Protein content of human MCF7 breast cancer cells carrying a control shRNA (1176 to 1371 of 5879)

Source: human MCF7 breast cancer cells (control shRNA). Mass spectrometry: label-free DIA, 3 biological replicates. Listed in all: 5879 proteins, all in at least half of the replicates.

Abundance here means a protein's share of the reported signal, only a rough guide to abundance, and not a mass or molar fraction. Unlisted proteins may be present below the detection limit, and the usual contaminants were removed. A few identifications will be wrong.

MRPL4 (Large ribosomal subunit protein uL4m) [Q9BYD3]: 100 ppm; SARS1 (Serine--tRNA ligase, cytoplasmic) [P49591]: 100 ppm; PGM2 (Phosphopentomutase) [Q96G03]: 100 ppm; YARS1 (Tyrosine--tRNA ligase, cytoplasmic) [P54577]: 100 ppm; PSME1 (Proteasome activator complex subunit 1) [Q06323]: 100 ppm; GAPVD1 (GTPase-activating protein and VPS9 domain-containing protein 1) [Q14C86]: 100 ppm; STT3A (Dolichyl-diphosphooligosaccharide--protein glycosyltransferase subunit STT3A) [P46977]: 100 ppm; SRP54 (Signal recognition particle subunit SRP54) [P61011]: 100 ppm; IDH1 (Isocitrate dehydrogenase [NADP] cytoplasmic) [O75874]: 100 ppm; ATAD1 (Outer mitochondrial transmembrane helix translocase) [Q8NBU5]: 100 ppm; USP9X (Ubiquitin carboxyl-terminal hydrolase 9X) [Q93008]: 100 ppm; DLG1 (Disks large homolog 1) [Q12959]: 100 ppm; CSTF2 (Cleavage stimulation factor subunit 2) [P33240]: 100 ppm; CNDP2 (Cytosolic non-specific dipeptidase) [Q96KP4]: 100 ppm; DPYSL2 (Dihydropyrimidinase-related protein 2) [Q16555]: 100 ppm; U2SURP (U2 snRNP-associated SURP motif-containing protein) [O15042]: 100 ppm; FAM83B (Protein FAM83B) [Q5T0W9]: 100 ppm; ITGA3 (Integrin alpha-3) [P26006]: 100 ppm; ARFGAP2 (ADP-ribosylation factor GTPase-activating protein 2) [Q8N6H7]: 100 ppm; COX16 (Cytochrome c oxidase assembly protein COX16 homolog, mitochondrial) [Q9P0S2]: 100 ppm; THOC7 (THO complex subunit 7) [Q6I9Y2]: 100 ppm; LDHB (L-lactate dehydrogenase B chain) [P07195]: 100 ppm; PTGES2 (Prostaglandin E synthase 2) [Q9H7Z7]: 100 ppm; BZW2 (eIF5-mimic protein 1) [Q9Y6E2]: 100 ppm; SMARCA4 (SWI/SNF-related matrix-associated actin-dependent regulator of chromatin subfamily A member 4) [P51532]: 100 ppm.
CDC42 (Cell division control protein 42 homolog) [P60953]: 100 ppm; TSPAN13 (Tetraspanin-13) [O95857]: 100 ppm; NUCB1 (Nucleobindin-1) [Q02818]: 100 ppm; COPG1 (Coatomer subunit gamma-1) [Q9Y678]: 100 ppm; SEC31A (Protein transport protein Sec31A) [O94979]: 100 ppm; MRPL22 (Large ribosomal subunit protein uL22m) [Q9NWU5]: 100 ppm; PPP2R5E (Serine/threonine-protein phosphatase 2A 56 kDa regulatory subunit epsilon isoform) [Q16537]: 100 ppm; EXOC4 (Exocyst complex component 4) [Q96A65]: 99 ppm; ARF1 (ADP-ribosylation factor 1) [P84077]: 99 ppm; OXCT1 (Succinyl-CoA:3-ketoacid coenzyme A transferase 1, mitochondrial) [P55809]: 99 ppm; AKAP1 (A-kinase anchor protein 1, mitochondrial) [Q92667]: 99 ppm; PDCD5 (Programmed cell death protein 5) [O14737]: 99 ppm; NDUFA6 (NADH dehydrogenase [ubiquinone] 1 alpha subcomplex subunit 6) [P56556]: 99 ppm; TST (Thiosulfate sulfurtransferase) [Q16762]: 99 ppm; GFUS (GDP-L-fucose synthase) [Q13630]: 99 ppm; RAMAC (RNA guanine-N7 methyltransferase activating subunit) [Q9BTL3]: 99 ppm; MTPN (Myotrophin) [P58546]: 99 ppm; RPRD1B (Regulation of nuclear pre-mRNA domain-containing protein 1B) [Q9NQG5]: 99 ppm; SPIRE1 (Protein spire homolog 1) [Q08AE8]: 99 ppm; EPRS1 (Bifunctional glutamate/proline--tRNA ligase) [P07814]: 99 ppm; MIA3 (Transport and Golgi organization protein 1 homolog) [Q5JRA6]: 99 ppm; NDUFA7 (NADH dehydrogenase [ubiquinone] 1 alpha subcomplex subunit 7) [O95182]: 98 ppm; ATP6V1A (V-type proton ATPase catalytic subunit A) [P38606]: 98 ppm; SLC25A10 (Mitochondrial dicarboxylate carrier) [Q9UBX3]: 98 ppm; SMG8 (Nonsense-mediated mRNA decay factor SMG8) [Q8ND04]: 98 ppm.
YWHAB (14-3-3 protein beta/alpha) [P31946]: 98 ppm; BLVRB (Flavin reductase (NADPH)) [P30043]: 98 ppm; CYRIB (CYFIP-related Rac1 interactor B) [Q9NUQ9]: 97 ppm; SCCPDH (Saccharopine dehydrogenase-like oxidoreductase) [Q8NBX0]: 97 ppm; PIN4 (Peptidyl-prolyl cis-trans isomerase NIMA-interacting 4) [Q9Y237]: 97 ppm; CAD (Multifunctional protein CAD) [P27708]: 97 ppm; MLPH (Melanophilin) [Q9BV36]: 97 ppm; EIF4G2 (Eukaryotic translation initiation factor 4 gamma 2) [P78344]: 97 ppm; PUS1 (Pseudouridylate synthase 1 homolog) [Q9Y606]: 97 ppm; GOLGA2 (Golgin subfamily A member 2) [Q08379]: 97 ppm; SLC25A22 (Mitochondrial glutamate carrier 1) [Q9H936]: 97 ppm; SQOR (Sulfide:quinone oxidoreductase, mitochondrial) [Q9Y6N5]: 97 ppm; RAB1A (Ras-related protein Rab-1A) [P62820]: 97 ppm; RBM10 (RNA-binding protein 10) [P98175]: 96 ppm; RAD21 (Double-strand-break repair protein rad21 homolog) [O60216]: 96 ppm; SLC27A4 (Long-chain fatty acid transport protein 4) [Q6P1M0]: 96 ppm; KPNA6 (Importin subunit alpha-7) [O60684]: 96 ppm; FARSA (Phenylalanine--tRNA ligase alpha subunit) [Q9Y285]: 96 ppm; LSG1 (Large subunit GTPase 1 homolog) [Q9H089]: 96 ppm; NOP14 (Nucleolar protein 14) [P78316]: 96 ppm; SAE1 (SUMO-activating enzyme subunit 1) [Q9UBE0]: 96 ppm; JPT1 (Jupiter microtubule associated homolog 1) [Q9UK76]: 96 ppm; VWA8 (von Willebrand factor A domain-containing protein 8) [A3KMH1]: 96 ppm; ACOT9 (Acyl-coenzyme A thioesterase 9, mitochondrial) [Q9Y305]: 96 ppm; NUP107 (Nuclear pore complex protein Nup107) [P57740]: 95 ppm.
CFL2 (Cofilin-2) [Q9Y281]: 95 ppm; CACYBP (Calcyclin-binding protein) [Q9HB71]: 95 ppm; MAGOH/MAGOHB (Protein mago nashi homolog) [P61326]: 95 ppm; NT5DC1 (5'-nucleotidase domain-containing protein 1) [Q5TFE4]: 95 ppm; CNOT3 (CCR4-NOT transcription complex subunit 3) [O75175]: 95 ppm; YWHAE (14-3-3 protein epsilon) [P62258]: 95 ppm; GSR (Glutathione reductase, mitochondrial) [P00390]: 95 ppm; DNAJC7 (DnaJ homolog subfamily C member 7) [Q99615]: 95 ppm; CCDC86 (Coiled-coil domain-containing protein 86) [Q9H6F5]: 95 ppm; RBM15 (RNA-binding protein 15) [Q96T37]: 95 ppm; POLR1D (DNA-directed RNA polymerases I and III subunit RPAC2) [P0DPB6]: 95 ppm; IKBIP (Inhibitor of nuclear factor kappa-B kinase-interacting protein) [Q70UQ0]: 95 ppm; MKRN2 (E3 ubiquitin-protein ligase makorin-2) [Q9H000]: 95 ppm; GLO1 (Lactoylglutathione lyase) [Q04760]: 95 ppm; CBR1 (Carbonyl reductase [NADPH] 1) [P16152]: 94 ppm; NDUFA5 (NADH dehydrogenase [ubiquinone] 1 alpha subcomplex subunit 5) [Q16718]: 94 ppm; LIMA1 (LIM domain and actin-binding protein 1) [Q9UHB6]: 94 ppm; MANF (Mesencephalic astrocyte-derived neurotrophic factor) [P55145]: 94 ppm; PDHB (Pyruvate dehydrogenase E1 component subunit beta, mitochondrial) [P11177]: 94 ppm; MCRIP1 (Mapk-regulated corepressor-interacting protein 1) [C9JLW8]: 94 ppm; CDK1 (Cyclin-dependent kinase 1) [P06493]: 94 ppm; HIBCH (3-hydroxyisobutyryl-CoA hydrolase, mitochondrial) [Q6NVY1]: 94 ppm; PSIP1 (PC4 and SFRS1-interacting protein) [O75475]: 94 ppm; TFF1 (Trefoil factor 1) [P04155]: 94 ppm; MRPL27 (Large ribosomal subunit protein bL27m) [Q9P0M9]: 94 ppm.
NELFE (Negative elongation factor E) [P18615]: 94 ppm; LARS1 (Leucine--tRNA ligase, cytoplasmic) [Q9P2J5]: 94 ppm; NAMPT (Nicotinamide phosphoribosyltransferase) [P43490]: 94 ppm; RFC4 (Replication factor C subunit 4) [P35249]: 94 ppm; MRPL1 (Large ribosomal subunit protein uL1m) [Q9BYD6]: 93 ppm; YLPM1 (YLP motif-containing protein 1) [P49750]: 93 ppm; FBP1 (Fructose-1,6-bisphosphatase 1) [P09467]: 93 ppm; HEBP2 (Heme-binding protein 2) [Q9Y5Z4]: 93 ppm; SAMM50 (Sorting and assembly machinery component 50 homolog) [Q9Y512]: 93 ppm; TUBA4A (Tubulin alpha-4A chain) [P68366]: 93 ppm; MRPL51 (Large ribosomal subunit protein mL51) [Q4U2R6]: 93 ppm; BCCIP (BRCA2 and CDKN1A-interacting protein) [Q9P287]: 93 ppm; EPS15L1 (Epidermal growth factor receptor substrate 15-like 1) [Q9UBC2]: 93 ppm; DAGLB (Diacylglycerol lipase-beta) [Q8NCG7]: 93 ppm; LAMTOR4 (Ragulator complex protein LAMTOR4) [Q0VGL1]: 93 ppm; COIL (Coilin) [P38432]: 93 ppm; PSME2 (Proteasome activator complex subunit 2) [Q9UL46]: 93 ppm; MTCH1 (Mitochondrial carrier homolog 1) [Q9NZJ7]: 92 ppm; NMT1 (Glycylpeptide N-tetradecanoyltransferase 1) [P30419]: 92 ppm; PREX1 (Phosphatidylinositol 3,4,5-trisphosphate-dependent Rac exchanger 1 protein) [Q8TCU6]: 92 ppm; TBP/TBPL2 (TATA-box-binding protein) [P20226]: 92 ppm; EPS8L2 (Epidermal growth factor receptor kinase substrate 8-like protein 2) [Q9H6S3]: 92 ppm; PRKACA (cAMP-dependent protein kinase catalytic subunit alpha) [P17612]: 92 ppm; LARP4B (La-related protein 4B) [Q92615]: 92 ppm; SLTM (SAFB-like transcription modulator) [Q9NWH9]: 92 ppm.
ACTR1A (Alpha-centractin) [P61163]: 92 ppm; XRCC1 (DNA repair protein XRCC1) [P18887]: 92 ppm; LIG1 (DNA ligase 1) [P18858]: 92 ppm; FAM50A (Protein FAM50A) [Q14320]: 91 ppm; SH3GL1 (Endophilin-A2) [Q99961]: 91 ppm; CD47 (Leukocyte surface antigen CD47) [Q08722]: 91 ppm; VPS72 (Vacuolar protein sorting-associated protein 72 homolog) [Q15906]: 91 ppm; LEMD2 (LEM domain-containing protein 2) [Q8NC56]: 91 ppm; GTPBP4 (GTP-binding protein 4) [Q9BZE4]: 91 ppm; HLA-C (HLA class I histocompatibility antigen, C alpha chain) [P10321]: 91 ppm; LPCAT1 (Lysophosphatidylcholine acyltransferase 1) [Q8NF37]: 91 ppm; ATP6AP1 (V-type proton ATPase subunit S1) [Q15904]: 91 ppm; MYO6 (Unconventional myosin-VI) [Q9UM54]: 91 ppm; MRPS14 (Small ribosomal subunit protein uS14m) [O60783]: 91 ppm; AP2M1 (AP-2 complex subunit mu) [Q96CW1]: 91 ppm; ASH2L (Set1/Ash2 histone methyltransferase complex subunit ASH2) [Q9UBL3]: 91 ppm; PAF1 (RNA polymerase II-associated factor 1 homolog) [Q8N7H5]: 91 ppm; MPG (DNA-3-methyladenine glycosylase) [P29372]: 91 ppm; PAK2 (Serine/threonine-protein kinase PAK 2) [Q13177]: 91 ppm; DNAJC1 (DnaJ homolog subfamily C member 1) [Q96KC8]: 91 ppm; UGGT1 (UDP-glucose:glycoprotein glucosyltransferase 1) [Q9NYU2]: 90 ppm; LEO1 (RNA polymerase-associated protein LEO1) [Q8WVC0]: 90 ppm; FAF2 (FAS-associated factor 2) [Q96CS3]: 90 ppm; TJP1 (Tight junction protein 1) [Q07157]: 90 ppm; STK26 (Serine/threonine-protein kinase 26) [Q9P289]: 90 ppm.
SEMA3C (Semaphorin-3C) [Q99985]: 90 ppm; PCYT1A (Choline-phosphate cytidylyltransferase A) [P49585]: 90 ppm; APPL1 (DCC-interacting protein 13-alpha) [Q9UKG1]: 90 ppm; ABHD16A (Phosphatidylserine lipase ABHD16A) [O95870]: 90 ppm; GLB1 (Beta-galactosidase) [P16278]: 90 ppm; SLC25A6 (ADP/ATP translocase 3) [P12236]: 90 ppm; IDH3B (Isocitrate dehydrogenase [NAD] subunit beta, mitochondrial) [O43837]: 90 ppm; ATAD3A (ATPase family AAA domain-containing protein 3A) [Q9NVI7]: 90 ppm; RTF2 (Replication termination factor 2) [Q9BY42]: 90 ppm; RCN2 (Reticulocalbin-2) [Q14257]: 90 ppm; RRP1B (Ribosomal RNA processing protein 1 homolog B) [Q14684]: 89 ppm; EIF4E (Eukaryotic translation initiation factor 4E) [P06730]: 89 ppm; EIF3D (Eukaryotic translation initiation factor 3 subunit D) [O15371]: 89 ppm; DBN1 (Drebrin) [Q16643]: 89 ppm; DNAJC8 (DnaJ homolog subfamily C member 8) [O75937]: 89 ppm; EVPL (Envoplakin) [Q92817]: 89 ppm; CHCHD2 (Coiled-coil-helix-coiled-coil-helix domain-containing protein 2) [Q9Y6H1]: 89 ppm; ACADM (Medium-chain specific acyl-CoA dehydrogenase, mitochondrial) [P11310]: 89 ppm; ACAT2 (Acetyl-CoA acetyltransferase, cytosolic) [Q9BWD1]: 88 ppm; DNAJC9 (DnaJ homolog subfamily C member 9) [Q8WXX5]: 88 ppm; POP1 (Ribonucleases P/MRP protein subunit POP1) [Q99575]: 88 ppm; MBNL1 (Muscleblind-like protein 1) [Q9NR56]: 88 ppm; DIMT1 (Dimethyladenosine transferase) [Q9UNQ2]: 88 ppm; NHERF2 (Na(+)/H(+) exchange regulatory cofactor NHE-RF2) [Q15599]: 88 ppm; PWP1 (Periodic tryptophan protein 1 homolog) [Q13610]: 88 ppm.
FIP1L1 (Pre-mRNA 3'-end-processing factor FIP1) [Q6UN15]: 88 ppm; CRABP1 (Cellular retinoic acid-binding protein 1) [P29762]: 88 ppm; NFS1 (Cysteine desulfurase) [Q9Y697]: 88 ppm; ACOT13 (Acyl-coenzyme A thioesterase 13) [Q9NPJ3]: 88 ppm; RAB10 (Ras-related protein Rab-10) [P61026]: 88 ppm; FECH (Ferrochelatase, mitochondrial) [P22830]: 88 ppm; AUP1 (Lipid droplet-regulating VLDL assembly factor AUP1) [Q9Y679]: 88 ppm; BRD2 (Bromodomain-containing protein 2) [P25440]: 88 ppm; SNRPC (U1 small nuclear ribonucleoprotein C) [P09234]: 88 ppm; ATP1B1 (Sodium/potassium-transporting ATPase subunit beta-1) [P05026]: 88 ppm; PPP1R12A (Protein phosphatase 1 regulatory subunit 12A) [O14974]: 88 ppm; ALDH1B1 (Aldehyde dehydrogenase X, mitochondrial) [P30837]: 88 ppm; ALG2 (Alpha-1,3/1,6-mannosyltransferase ALG2) [Q9H553]: 88 ppm; GMFB (Glia maturation factor beta) [P60983]: 88 ppm; GIGYF2 (GRB10-interacting GYF protein 2) [Q6Y7W6]: 88 ppm; IGSF3 (Immunoglobulin superfamily member 3) [O75054]: 87 ppm; ZC3H14 (Zinc finger CCCH domain-containing protein 14) [Q6PJT7]: 87 ppm; IARS2 (Isoleucine--tRNA ligase, mitochondrial) [Q9NSE4]: 87 ppm; PDF (Peptide deformylase, mitochondrial) [Q9HBH1]: 87 ppm; CCNT1 (Cyclin-T1) [O60563]: 87 ppm; PRKRA (Interferon-inducible double-stranded RNA-dependent protein kinase activator A) [O75569]: 87 ppm.